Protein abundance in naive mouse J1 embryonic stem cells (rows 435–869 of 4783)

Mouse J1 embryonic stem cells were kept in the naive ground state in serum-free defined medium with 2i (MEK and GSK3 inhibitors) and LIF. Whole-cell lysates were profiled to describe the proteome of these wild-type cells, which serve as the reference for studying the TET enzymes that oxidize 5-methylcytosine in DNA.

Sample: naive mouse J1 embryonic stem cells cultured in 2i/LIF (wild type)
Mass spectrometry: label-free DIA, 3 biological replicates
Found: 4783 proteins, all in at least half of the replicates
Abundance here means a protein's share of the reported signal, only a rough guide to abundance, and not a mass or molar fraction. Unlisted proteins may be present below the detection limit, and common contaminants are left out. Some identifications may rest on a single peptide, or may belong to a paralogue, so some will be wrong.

| gene | share (ppm) |
| --- | --- |
| Ssrp1 | 340 |
| Rpn1 | 340 |
| Naa50 | 340 |
| Pdcd5 | 340 |
| Vdac3 | 340 |
| Pdhb | 340 |
| Actn4 | 340 |
| Rps10 | 340 |
| Fabp3 | 340 |
| Fh | 340 |
| Ndufb5 | 340 |
| Sf3a3 | 330 |
| Cox4i1 | 330 |
| Mars1 | 330 |
| Ola1 | 330 |
| Cox5a | 330 |
| Phb1 | 330 |
| Psip1 | 330 |
| Shmt1 | 330 |
| Pcbp2 | 330 |
| Psma5 | 330 |
| Ilf2 | 330 |
| Srsf11 | 330 |
| Ranbp1 | 330 |
| Eif3a | 320 |
| Ganab | 320 |
| Rab7a | 320 |
| Anp32b | 320 |
| Clec16a | 320 |
| Nars1 | 320 |
| Tmpo | 320 |
| Mcm2 | 320 |
| Eif4ebp1 | 320 |
| Tpm3 | 320 |
| Khdrbs1 | 320 |
| Ufm1 | 320 |
| Txndc17 | 320 |
| Psmd6 | 320 |
| Etfb | 320 |
| Psma6 | 320 |
| Lrrc59 | 310 |
| Ddt | 310 |
| Septin7 | 310 |
| Eif3d | 310 |
| Wdr5 | 310 |
| Bola2 | 310 |
| Rbbp6 | 310 |
| Mapre1 | 310 |
| Dppa5a | 310 |
| Gtf3c4 | 310 |
| Farsb | 310 |
| Mcm7 | 310 |
| Glud1 | 310 |
| Znf148 | 310 |
| Rrs1 | 310 |
| Lrp5 | 310 |
| Zbed3 | 310 |
| Zfp956 | 310 |
| Usp5 | 310 |
| Kiss1 | 310 |
| Pfdn2 | 310 |
| Elob | 310 |
| Banf1 | 300 |
| Got1 | 300 |
| Ndufa4 | 300 |
| Psmd11 | 300 |
| Chpf | 300 |
| Api5 | 300 |
| Dbi | 300 |
| Dnaja2 | 300 |
| Psma1 | 300 |
| Eprs1 | 300 |
| H2ac21 | 300 |
| Ddx1 | 300 |
| Etfa | 300 |
| Atox1 | 300 |
| Tuba1c | 300 |
| Dhfr | 290 |
| Aldh18a1 | 290 |
| Eif2a | 290 |
| Eftud2 | 290 |
| Sptan1 | 290 |
| Igf2bp3 | 290 |
| Snrpd1 | 290 |
| Srsf6 | 290 |
| Gnpda1 | 290 |
| Snrpb/Snrpn | 290 |
| Aprt | 290 |
| Pycr1 | 290 |
| Iqgap1 | 290 |
| Dhx15 | 280 |
| Lmnb2 | 280 |
| Cat | 280 |
| Sdhb | 280 |
| Kars1 | 280 |
| Lsm3 | 280 |
| Hnrnph1 | 280 |
| Pgk2 | 280 |
| Gpi | 280 |
| Dpy30 | 280 |
| Atp5f1c | 280 |
| Cbx5 | 280 |
| Anp32e | 280 |
| Pgls | 280 |
| Nup85 | 280 |
| Atp5me | 280 |
| Aldh2 | 280 |
| Eif2s3x | 280 |
| Idh1 | 280 |
| Gfm2 | 280 |
| Uqcrb | 280 |
| Rbm39 | 270 |
| Mthfd2 | 270 |
| Srrt | 270 |
| Psmd13 | 270 |
| Coro1c | 270 |
| Fxr1 | 270 |
| Cap1 | 270 |
| Tars1 | 270 |
| Fasn | 270 |
| Eif4b | 270 |
| Atp5f1e | 270 |
| Pabpn1 | 270 |
| Nop58 | 270 |
| Cdc5l | 270 |
| Nop10 | 270 |
| Tbca | 270 |
| Mthfd1 | 270 |
| Rbmxl2 | 270 |
| Xrcc5 | 260 |
| Txnl1 | 260 |
| Pfdn1 | 260 |
| Sumo1 | 260 |
| Larp1 | 260 |
| Rars1 | 260 |
| Calu | 260 |
| Snrpf | 260 |
| Psmd12 | 260 |
| Ahsa1 | 260 |
| Rab11b | 260 |
| Srm | 260 |
| Iars1 | 260 |
| Ddx6 | 260 |
| Slc25a13 | 260 |
| Myl6 | 260 |
| Tsga10 | 260 |
| Cars1 | 250 |
| Caprin1 | 250 |
| Nudt5 | 250 |
| Cox6c | 250 |
| Sf3a1 | 250 |
| Slc25a4 | 250 |
| Grhpr | 250 |
| Impact | 250 |
| Zbed5 | 250 |
| Kif13b | 250 |
| Ddx18 | 250 |
| Magoh | 250 |
| Cyb5r3 | 250 |
| U2surp | 250 |
| Fen1 | 250 |
| Eif3j1/Eif3j2 | 250 |
| Psmb6 | 250 |
| Eif3g | 250 |
| Bclaf1 | 250 |
| Ubtf | 240 |
| Tcea1 | 240 |
| Strap | 240 |
| Map4 | 240 |
| H2bc14/H2bc9/H2bc18/… | 240 |
| Septin2 | 240 |
| Vps33a | 240 |
| Psma2 | 240 |
| Mapk1 | 240 |
| Jpt2 | 240 |
| Atp6v1a | 240 |
| Rps26 | 240 |
| Sdha | 240 |
| Erlin2 | 240 |
| Rhoa | 240 |
| Psmd1 | 240 |
| Sf3b1 | 240 |
| Psme1 | 240 |
| Dkc1 | 240 |
| Hnrnpul2 | 240 |
| Ddx17 | 240 |
| Capzb | 240 |
| Idh2 | 240 |
| Tra2b | 240 |
| Plin3 | 240 |
| Gnb2 | 240 |
| Alpl | 230 |
| Tomm34 | 230 |
| Ube2l3 | 230 |
| Prkar1b | 230 |
| Cdv3 | 230 |
| Upp1 | 230 |
| Psma3 | 230 |
| Aff1 | 230 |
| Tufm | 230 |
| Xrn2 | 230 |
| Nedd8 | 230 |
| Ilf3 | 230 |
| Ssr1 | 220 |
| Nit2 | 220 |
| Rps27l | 220 |
| Pop1 | 220 |
| Nop2 | 220 |
| Dynll1 | 220 |
| Picalm | 220 |
| Nup93 | 220 |
| Myef2 | 220 |
| Prpf6 | 220 |
| Snrpa1 | 220 |
| Myh9 | 220 |
| Glod4 | 220 |
| Itpr2 | 220 |
| Rnps1 | 220 |
| Arhgef12 | 220 |
| Kpna2 | 220 |
| Psmc1 | 220 |
| Rab5c | 220 |
| Atp5mj | 220 |
| Tnpo1 | 220 |
| Cstb | 220 |
| Srsf5 | 220 |
| Rpa3 | 220 |
| Snx3 | 220 |
| Txndc12 | 220 |
| Rps29 | 220 |
| Actn1 | 220 |
| Rpa1 | 220 |
| Acadm | 210 |
| Utp14a | 210 |
| Lypla1 | 210 |
| Kif5b | 210 |
| Rangap1 | 210 |
| Uqcrc1 | 210 |
| Adss2 | 210 |
| Prkcsh | 210 |
| Lrpprc | 210 |
| Ddx46 | 210 |
| Plod1 | 210 |
| Nae1 | 210 |
| Zcchc8 | 210 |
| Snx2 | 210 |
| Snx1 | 210 |
| Dnajc8 | 210 |
| Eif4e | 210 |
| Gnl3 | 210 |
| Hsd17b10 | 210 |
| Qki | 210 |
| Dync1h1 | 210 |
| Rbm14 | 210 |
| Lsm4 | 210 |
| Gmps | 210 |
| Rpl37a | 210 |
| Cbx1 | 210 |
| Txnrd1 | 210 |
| Hdac1 | 210 |
| Tagln2 | 210 |
| Snrpa | 210 |
| Nudc | 200 |
| Ap2b1 | 200 |
| Cyb5b | 200 |
| Ank3 | 200 |
| Smu1 | 200 |
| Usp7 | 200 |
| Cops5 | 200 |
| Hkdc1 | 200 |
| Ezr | 200 |
| Lin28a | 200 |
| Eif3i | 200 |
| Atp6v1b2 | 200 |
| Snx5 | 200 |
| Snrnp70 | 200 |
| Hnrnpr | 200 |
| Acp1 | 200 |
| Anxa7 | 200 |
| Lig1 | 200 |
| Hcfc1 | 200 |
| Abcf1 | 200 |
| Dync1li1 | 200 |
| Gstm2 | 200 |
| Dnajc7 | 200 |
| Cs | 200 |
| Npepps | 200 |
| Fam98b | 200 |
| Ppil1 | 200 |
| Son | 190 |
| Capza1 | 190 |
| Nhp2 | 190 |
| Fdps | 190 |
| Ube2d3 | 190 |
| Acin1 | 190 |
| Tuba4a | 190 |
| Lbr | 190 |
| Cycs | 190 |
| Pfdn5 | 190 |
| Nipsnap1 | 190 |
| Chchd10 | 190 |
| Mat2b | 190 |
| Ciapin1 | 190 |
| Irak4 | 190 |
| Snrnp200 | 190 |
| Dlst | 190 |
| Upf1 | 190 |
| RTRAF | 190 |
| Rap1b | 190 |
| Vps35 | 190 |
| Cndp2 | 190 |
| Rad23b | 190 |
| Tln1 | 190 |
| Chd4 | 190 |
| Tomm40 | 190 |
| Cfdp1 | 190 |
| Qars1 | 180 |
| Abcf2 | 180 |
| Scrib | 180 |
| Lsm2 | 180 |
| Echs1 | 180 |
| Eif3l | 180 |
| Tdh | 180 |
| Akr1a1 | 180 |
| Gstm1 | 180 |
| Twf1 | 180 |
| Rrp1b | 180 |
| Ctnnbl1 | 180 |
| Snrpg | 180 |
| Smarcc1 | 180 |
| Aldh9a1 | 180 |
| Thop1 | 180 |
| Rfc4 | 180 |
| Tpr | 180 |
| Ipo5 | 180 |
| Ctsd | 180 |
| Ranbp2 | 180 |
| Matr3 | 180 |
| Hmgn1 | 180 |
| Psmd7 | 180 |
| Prdx5 | 180 |
| Eral1 | 180 |
| Arl3 | 180 |
| Eif3e | 180 |
| Ppp1r8 | 180 |
| Nepro | 180 |
| Wdr12 | 180 |
| Trap1 | 180 |
| Rbm17 | 180 |
| Rnh1 | 180 |
| Naa15 | 180 |
| Mat2a | 180 |
| Sf1 | 180 |
| Tpd52 | 180 |
| Psmc2 | 170 |
| Clic1 | 170 |
| Edc4 | 170 |
| Rpl29 | 170 |
| Emd | 170 |
| Cox5b | 170 |
| Stag2 | 170 |
| Nampt | 170 |
| Prdx6 | 170 |
| Nsf | 170 |
| Dnmt3l | 170 |
| Utp4 | 170 |
| Atp1b1 | 170 |
| Pak2 | 170 |
| Dtymk | 170 |
| Clic4 | 170 |
| Ppp1cb | 170 |
| Nudcd2 | 170 |
| Psmb1 | 170 |
| Mrto4 | 170 |
| Lsm7 | 170 |
| Nup153 | 170 |
| Tigar | 170 |
| Psmc4 | 170 |
| Hmga1 | 170 |
| Hyou1 | 170 |
| Csde1 | 170 |
| Ebna1bp2 | 170 |
| Blvra | 170 |
| Smarca1 | 170 |
| Cherp | 170 |
| Mtap | 170 |
| Zfr | 170 |
| Ide | 170 |
| Amt | 170 |
| Pfdn6 | 170 |
| Nifk | 170 |
| Eif3h | 160 |
| Copb1 | 160 |
| Oxsr1 | 160 |
| Naxe | 160 |
| Ctnnd1 | 160 |
| Hars1 | 160 |
| Psme3 | 160 |
| Samhd1 | 160 |
| Cdk1 | 160 |
| Psmd3 | 160 |
| Fcgbpl1 | 160 |
| Xpnpep1 | 160 |
| Rif1 | 160 |
| Ddx39b | 160 |
| Marcksl1 | 160 |
| Itpa | 160 |
| Psmd2 | 160 |
| Vcl | 160 |
| Prap1 | 160 |
| Rbm25 | 160 |
| H3c1 | 160 |
| Ybx3 | 160 |
| Pcbp1 | 160 |
| Sars1 | 160 |
| Flnb | 160 |
| Eif4g1 | 160 |
| Pdcd11 | 160 |
| Eif5b | 160 |
| Fubp3 | 160 |
| Csnk2b | 160 |
| Bms1 | 160 |
| Trmt2a | 160 |
| Supt5h | 160 |
| Edf1 | 160 |
| Gga2 | 160 |
| Rab18 | 160 |
| Lgals1 | 160 |
| Tomm20 | 150 |
| Khnyn | 150 |
| Dis3 | 150 |
| Gar1 | 150 |
| Znf207 | 150 |
| Miip | 150 |
| Capza2 | 150 |